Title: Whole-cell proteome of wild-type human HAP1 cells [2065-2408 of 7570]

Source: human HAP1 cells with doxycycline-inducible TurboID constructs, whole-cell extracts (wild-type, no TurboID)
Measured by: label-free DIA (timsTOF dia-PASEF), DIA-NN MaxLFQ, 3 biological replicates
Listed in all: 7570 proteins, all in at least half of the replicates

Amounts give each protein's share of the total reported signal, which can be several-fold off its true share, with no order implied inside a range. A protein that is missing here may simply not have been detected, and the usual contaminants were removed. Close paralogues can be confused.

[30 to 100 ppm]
Symbol	Protein
AAR2	Protein AAR2 homolog
AARSD1	Alanyl-tRNA editing protein Aarsd1
ABT1	Activator of basal transcription 1
AK3	GTP:AMP phosphotransferase AK3, mitochondrial
AKAP8L	A-kinase anchor protein 8-like
AKIRIN2	Akirin-2
ALDH6A1	Methylmalonate-semialdehyde/malonate-semialdehyde dehydrogenase [acylating], mitochondrial
AMOTL2	Angiomotin-like protein 2
ANXA4	Annexin A4
AP2A2	AP-2 complex subunit alpha-2
AP3D1	AP-3 complex subunit delta-1
APAF1	Apoptotic protease-activating factor 1
APIP	Methylthioribulose-1-phosphate dehydratase
APMAP	Adipocyte plasma membrane-associated protein
APP	Amyloid-beta precursor protein
APPL1	DCC-interacting protein 13-alpha
ARHGAP17	Rho GTPase-activating protein 17
ARHGEF6	Rho guanine nucleotide exchange factor 6
ARIH1	E3 ubiquitin-protein ligase ARIH1
ARMC8	Armadillo repeat-containing protein 8
ASB6	Ankyrin repeat and SOCS box protein 6
ASL	Argininosuccinate lyase
ATOX1	Copper transport protein ATOX1
ATP11C	Phospholipid-transporting ATPase IG
ATP1B1	Sodium/potassium-transporting ATPase subunit beta-1
ATP6V1F	V-type proton ATPase subunit F
BIN1	Myc box-dependent-interacting protein 1
BIRC6	Dual E2 ubiquitin-conjugating enzyme/E3 ubiquitin-protein ligase BIRC6
BRSK2	Serine/threonine-protein kinase BRSK2
C15orf40	UPF0235 protein C15orf40
CA2	Carbonic anhydrase 2
CAP2	Adenylyl cyclase-associated protein 2
CC2D1A	Coiled-coil and C2 domain-containing protein 1A
CD2AP	CD2-associated protein
CDC16	Cell division cycle protein 16 homolog
CDCA8	Borealin
CEP135	Centrosomal protein of 135 kDa
CEP78	Centrosomal protein of 78 kDa
CETN2	Centrin-2
CGGBP1	CGG triplet repeat-binding protein 1
CHAF1A	Chromatin assembly factor 1 subunit A
CHMP2B	Charged multivesicular body protein 2b
CHMP4A	Charged multivesicular body protein 4a
CHP1	Calcineurin B homologous protein 1
CLASP2	CLIP-associating protein 2
CMC2	COX assembly mitochondrial protein 2 homolog
CNOT3	CCR4-NOT transcription complex subunit 3
CNOT9	CCR4-NOT transcription complex subunit 9
COA4	Cytochrome c oxidase assembly factor 4 homolog, mitochondrial
COG4	Conserved oligomeric Golgi complex subunit 4
COMMD4	COMM domain-containing protein 4
COPS7A	COP9 signalosome complex subunit 7a
CPOX	Oxygen-dependent coproporphyrinogen-III oxidase, mitochondrial
CPT1A	Carnitine O-palmitoyltransferase 1, liver isoform
CRNKL1	Crooked neck-like protein 1
CSRP1	Cysteine and glycine-rich protein 1
CUTC	Copper homeostasis protein cutC homolog
CYP51A1	Lanosterol 14-alpha demethylase
DAP3	Small ribosomal subunit protein mS29
DCLK1	Serine/threonine-protein kinase DCLK1
DCPS	m7GpppX diphosphatase
DCUN1D1	DCN1-like protein 1
DCUN1D5	DCN1-like protein 5
DDB2	DNA damage-binding protein 2
DDI2	Protein DDI1 homolog 2
DFFA	DNA fragmentation factor subunit alpha
DLGAP5	Disks large-associated protein 5
DSP	Desmoplakin
EAPP	E2F-associated phosphoprotein
EHD4	EH domain-containing protein 4
EIF1AX	Eukaryotic translation initiation factor 1A, X-chromosomal
EIF2D	Eukaryotic translation initiation factor 2D
EIF3C	Eukaryotic translation initiation factor 3 subunit C
EIF4A2	Eukaryotic initiation factor 4A-II
EMC2	ER membrane protein complex subunit 2
EMC8	ER membrane protein complex subunit 8
EML2	Echinoderm microtubule-associated protein-like 2
EML3	Echinoderm microtubule-associated protein-like 3
EPB41	Protein 4.1
EPB41L2	Band 4.1-like protein 2
ETHE1	Persulfide dioxygenase ETHE1, mitochondrial
EXOSC1	Exosome complex component CSL4
EXOSC10	Exosome complex component 10
EXOSC5	Exosome complex component RRP46
F11R	Junctional adhesion molecule A
FAM204A	Protein FAM204A
FBXO38	F-box only protein 38
FDXR	NADPH:adrenodoxin oxidoreductase, mitochondrial
FECH	Ferrochelatase, mitochondrial
FEM1B	Protein fem-1 homolog B
FMR1	Fragile X messenger ribonucleoprotein 1
FTH1	Ferritin heavy chain
FTO	Alpha-ketoglutarate-dependent dioxygenase FTO
FXR2	RNA-binding protein FXR2
GALNT2	Polypeptide N-acetylgalactosaminyltransferase 2
GAMT	Guanidinoacetate N-methyltransferase
GATAD2A	Transcriptional repressor p66-alpha
GATD1	Glutamine amidotransferase-like class 1 domain-containing protein 1
GBF1	Golgi-specific brefeldin A-resistance guanine nucleotide exchange factor 1
GCLC	Glutamate--cysteine ligase catalytic subunit
GCLM	Glutamate--cysteine ligase regulatory subunit
GFUS	GDP-L-fucose synthase
GLA	Alpha-galactosidase A
GLRX5	Glutaredoxin-related protein 5, mitochondrial
GMDS	GDP-mannose 4,6 dehydratase
GNB4	Guanine nucleotide-binding protein subunit beta-4
GNL2	Nucleolar GTP-binding protein 2
GNL3L	Guanine nucleotide-binding protein-like 3-like protein
GNPNAT1	Glucosamine 6-phosphate N-acetyltransferase
GON7	EKC/KEOPS complex subunit GON7
GPATCH4	G patch domain-containing protein 4
GPCPD1	Glycerophosphocholine phosphodiesterase GPCPD1
GPD1L	Glycerol-3-phosphate dehydrogenase 1-like protein
GRHPR	Glyoxylate reductase/hydroxypyruvate reductase
GSK3B	Glycogen synthase kinase-3 beta
H3-7	Histone H3-7
HDDC2	5'-deoxynucleotidase HDDC2
HDGFL3	Hepatoma-derived growth factor-related protein 3
HDHD5	Haloacid dehalogenase-like hydrolase domain-containing 5
HEATR3	HEAT repeat-containing protein 3
HGH1	Protein HGH1 homolog
HINT2	Adenosine 5'-monophosphoramidase HINT2
HLA-C	HLA class I histocompatibility antigen, C alpha chain
HMCES	Abasic site processing protein HMCES
HPCAL1	Hippocalcin-like protein 1
HSDL2	Hydroxysteroid dehydrogenase-like protein 2
IGF2R	Cation-independent mannose-6-phosphate receptor
IPO11	Importin-11
IRGQ	Immunity-related GTPase family Q protein
IST1	IST1 homolog
ISY1	Pre-mRNA-splicing factor ISY1 homolog
JMJD6	Bifunctional arginine demethylase and lysyl-hydroxylase JMJD6
JUP	Junction plakoglobin
KIF5C	Kinesin heavy chain isoform 5C
KRI1	Protein KRI1 homolog
KTI12	Protein KTI12 homolog
KTN1	Kinectin
LANCL1	Glutathione S-transferase LANCL1
LARP7	La-related protein 7
LBR	Delta(14)-sterol reductase LBR
LDAH	Lipid droplet-associated hydrolase
LEO1	RNA polymerase-associated protein LEO1
LETM1	Mitochondrial proton/calcium exchanger protein
LIG3	DNA ligase 3
LIN7C	Protein lin-7 homolog C
LRPAP1	Alpha-2-macroglobulin receptor-associated protein
LYAR	Cell growth-regulating nucleolar protein
LYPLAL1	Lysophospholipase-like protein 1
LZTFL1	Leucine zipper transcription factor-like protein 1
MACF1	Microtubule-actin cross-linking factor 1, isoforms 1/2/3/4/5
MAP2K2	Dual specificity mitogen-activated protein kinase kinase 2
MAPRE2	Microtubule-associated protein RP/EB family member 2
MCFD2	Multiple coagulation factor deficiency protein 2
MDC1	Mediator of DNA damage checkpoint protein 1
MEMO1	Protein MEMO1
METTL1	tRNA (guanine-N(7)-)-methyltransferase
METTL13	eEF1A lysine and N-terminal methyltransferase
MICAL1	[F-actin]-monooxygenase MICAL1
MID1IP1	Mid1-interacting protein 1
MIEN1	Migration and invasion enhancer 1
MINPP1	Multiple inositol polyphosphate phosphatase 1
MMS19	MMS19 nucleotide excision repair protein homolog
MORF4L1	Mortality factor 4-like protein 1
MPI	Mannose-6-phosphate isomerase
MRPL10	Large ribosomal subunit protein uL10m
MRPL19	Large ribosomal subunit protein bL19m
MRPL49	Large ribosomal subunit protein mL49
MRPS18B	Small ribosomal subunit protein mS40
MRPS27	Small ribosomal subunit protein mS27
MRPS31	Small ribosomal subunit protein mS31
MRPS35	Small ribosomal subunit protein mS35
MRPS6	Small ribosomal subunit protein bS6m
MRPS9	Small ribosomal subunit protein uS9m
MSI2	RNA-binding protein Musashi homolog 2
MTA3	Metastasis-associated protein MTA3
MYO10	Unconventional myosin-X
MYO1B	Unconventional myosin-Ib
MYO6	Unconventional myosin-VI
NAA40	N-alpha-acetyltransferase 40
NAF1	H/ACA ribonucleoprotein complex non-core subunit NAF1
NAPG	Gamma-soluble NSF attachment protein
NCAPD3	Condensin-2 complex subunit D3
NCAPH2	Condensin-2 complex subunit H2
NCBP2	Nuclear cap-binding protein subunit 2
NCBP3	Nuclear cap-binding protein subunit 3
NDUFA3	NADH dehydrogenase [ubiquinone] 1 alpha subcomplex subunit 3
NDUFAF4	NADH dehydrogenase [ubiquinone] 1 alpha subcomplex assembly factor 4
NDUFS1	NADH-ubiquinone oxidoreductase 75 kDa subunit, mitochondrial
NDUFS8	NADH dehydrogenase [ubiquinone] iron-sulfur protein 8, mitochondrial
NEK9	Serine/threonine-protein kinase Nek9
NELFB	Negative elongation factor B
NELFE	Negative elongation factor E
NFYB	Nuclear transcription factor Y subunit beta
NIP7	60S ribosome subunit biogenesis protein NIP7 homolog
NOC4L	Nucleolar complex protein 4 homolog
NOM1	Nucleolar MIF4G domain-containing protein 1
NSDHL	Sterol-4-alpha-carboxylate 3-dehydrogenase, decarboxylating
NSUN5	28S rRNA (cytosine-C(5))-methyltransferase
NT5C2	Cytosolic purine 5'-nucleotidase
NTPCR	Cancer-related nucleoside-triphosphatase
NUBP1	Cytosolic Fe-S cluster assembly factor NUBP1
NUDT4	Diphosphoinositol polyphosphate phosphohydrolase 2
NUFIP2	FMR1-interacting protein NUFIP2
OGFOD1	Prolyl 3-hydroxylase OGFOD1
OPLAH	5-oxoprolinase
ORC4	Origin recognition complex subunit 4
OSGEP	tRNA N6-adenosine threonylcarbamoyltransferase
PAAF1	Proteasomal ATPase-associated factor 1
PACSIN2	Protein kinase C and casein kinase substrate in neurons protein 2
PAK1IP1	p21-activated protein kinase-interacting protein 1
PALLD	Palladin
PATL1	Protein PAT1 homolog 1
PAWR	PRKC apoptosis WT1 regulator protein
PEPD	Xaa-Pro dipeptidase
PGRMC2	Membrane-associated progesterone receptor component 2
PHAX	Phosphorylated adapter RNA export protein
PI4K2A	Phosphatidylinositol 4-kinase type 2-alpha
PI4KB	Phosphatidylinositol 4-kinase beta
PIK3R4	Phosphoinositide 3-kinase regulatory subunit 4
PITPNA	Phosphatidylinositol transfer protein alpha isoform
PLA2G4A	Cytosolic phospholipase A2
PLRG1	Pleiotropic regulator 1
PNO1	RNA-binding protein PNO1
POLDIP2	Polymerase delta-interacting protein 2
POLE	DNA polymerase epsilon catalytic subunit A
POLR1A	DNA-directed RNA polymerase I subunit RPA1
POLR1B	DNA-directed RNA polymerase I subunit RPA2
POLR2D	DNA-directed RNA polymerase II subunit RPB4
POLR2I	DNA-directed RNA polymerase II subunit RPB9
POR	NADPH--cytochrome P450 reductase
PPIL2	RING-type E3 ubiquitin-protein ligase PPIL2
PRKCI	Protein kinase C iota type
PRKRA	Interferon-inducible double-stranded RNA-dependent protein kinase activator A
PRPF38B	Pre-mRNA-splicing factor 38B
PRPS2	Ribose-phosphate pyrophosphokinase 2
PRPSAP1	Phosphoribosyl pyrophosphate synthase-associated protein 1
PSMD10	26S proteasome non-ATPase regulatory subunit 10
PSMF1	Proteasome inhibitor PI31 subunit
PTGR1	Prostaglandin reductase 1
PURA	Transcriptional activator protein Pur-alpha
PUS7	Pseudouridylate synthase 7 homolog
RAB3D	Ras-related protein Rab-3D
RAB8A	Ras-related protein Rab-8A
RBBP5	Retinoblastoma-binding protein 5
RBM28	RNA-binding protein 28
RBP1	Retinol-binding protein 1
RCOR1	REST corepressor 1
RGS10	Regulator of G-protein signaling 10
RIF1	Telomere-associated protein RIF1
RMDN3	Regulator of microtubule dynamics protein 3
RNF2	E3 ubiquitin-protein ligase RING2
RNF20	E3 ubiquitin-protein ligase BRE1A
RPAP3	RNA polymerase II-associated protein 3
RPE	Ribulose-phosphate 3-epimerase
RSL24D1	Probable ribosome biogenesis protein RLP24
RSRC2	Arginine/serine-rich coiled-coil protein 2
SACS	Sacsin
SCAF4	SR-related and CTD-associated factor 4
SCAMP2	Secretory carrier-associated membrane protein 2
SCAMP3	Secretory carrier-associated membrane protein 3
SCARB1	Scavenger receptor class B member 1
SCYL2	SCY1-like protein 2
SEC16A	Protein transport protein Sec16A
SEC23B	Protein transport protein Sec23B
SEC24A	Protein transport protein Sec24A
SELENOH	Selenoprotein H
SESN2	Sestrin-2
SETD3	Actin-histidine N-methyltransferase
SH3GLB1	Endophilin-B1
SHMT1	Serine hydroxymethyltransferase, cytosolic
SKP2	S-phase kinase-associated protein 2
SLBP	Histone RNA hairpin-binding protein
SLC25A12	Electrogenic aspartate/glutamate antiporter SLC25A12, mitochondrial
SLC7A3	Cationic amino acid transporter 3
SLTM	SAFB-like transcription modulator
SMAD2	Mothers against decapentaplegic homolog 2
SMAP	Small acidic protein
SMARCC2	SWI/SNF complex subunit SMARCC2
SNCA	Alpha-synuclein
SNRNP27	U4/U6.U5 small nuclear ribonucleoprotein 27 kDa protein
SOAT1	Sterol O-acyltransferase 1
SOCS2	Suppressor of cytokine signaling 2
SPAG5	Sperm-associated antigen 5
SPCS2	Signal peptidase complex subunit 2
SPEN	Msx2-interacting protein
SSR1	Translocon-associated protein subunit alpha
SSU72	RNA polymerase II subunit A C-terminal domain phosphatase SSU72
STAM	Signal transducing adapter molecule 1
STEEP1	STING ER exit protein
STK24	Serine/threonine-protein kinase 24
STX12	Syntaxin-12
SUCLA2	Succinate--CoA ligase [ADP-forming] subunit beta, mitochondrial
SUGP2	SURP and G-patch domain-containing protein 2
SUPT4H1	Transcription elongation factor SPT4
SYMPK	Symplekin
TACC3	Transforming acidic coiled-coil-containing protein 3
TACO1	Translational activator of cytochrome c oxidase 1
TATDN1	Deoxyribonuclease TATDN1
TBC1D15	TBC1 domain family member 15
TBCE	Tubulin-specific chaperone E
TFCP2	Alpha-globin transcription factor CP2
TFDP1	Transcription factor Dp-1
TFIP11	Tuftelin-interacting protein 11
THOC5	THO complex subunit 5
THUMPD3	tRNA (guanine(6)-N(2))-methyltransferase THUMP3
TIMM9	Mitochondrial import inner membrane translocase subunit Tim9
TK1	Thymidine kinase, cytosolic
TMED5	Transmembrane emp24 domain-containing protein 5
TMED7	Transmembrane emp24 domain-containing protein 7
TNKS1BP1	182 kDa tankyrase-1-binding protein
TPD52L1	Tumor protein D53
TRIM33	E3 ubiquitin-protein ligase TRIM33
TRIP6	Thyroid receptor-interacting protein 6
TSC22D3	TSC22 domain family protein 3
TTI1	TELO2-interacting protein 1 homolog
TTK	Dual specificity protein kinase TTK
TUBG1	Tubulin gamma-1 chain
TXLNG	Gamma-taxilin
UBA5	Ubiquitin-like modifier-activating enzyme 5
UBE2E1	Ubiquitin-conjugating enzyme E2 E1
UBE2E2	Ubiquitin-conjugating enzyme E2 E2
UBE2R2	Ubiquitin-conjugating enzyme E2 R2
UBL5	Ubiquitin-like protein 5
UBLCP1	Ubiquitin-like domain-containing CTD phosphatase 1
UBP1	Upstream-binding protein 1
UBXN7	UBX domain-containing protein 7
UFC1	Ubiquitin-fold modifier-conjugating enzyme 1
UPF3B	Regulator of nonsense transcripts 3B
UQCR10	Cytochrome b-c1 complex subunit 9
URGCP	Up-regulator of cell proliferation
USP24	Ubiquitin carboxyl-terminal hydrolase 24
VAMP3	Vesicle-associated membrane protein 3
VAMP7	Vesicle-associated membrane protein 7
VAPA	Vesicle-associated membrane protein-associated protein A
VPS45	Vacuolar protein sorting-associated protein 45
WASF2	Actin-binding protein WASF2
WDR4	tRNA (guanine-N(7)-)-methyltransferase non-catalytic subunit WDR4
XPO4	Exportin-4
XRCC1	DNA repair protein XRCC1
YAP1	Transcriptional coactivator YAP1
YIPF4	Protein YIPF4
YRDC	Threonylcarbamoyl-AMP synthase
ZNF148	Zinc finger protein 148
ZNF706	Zinc finger protein 706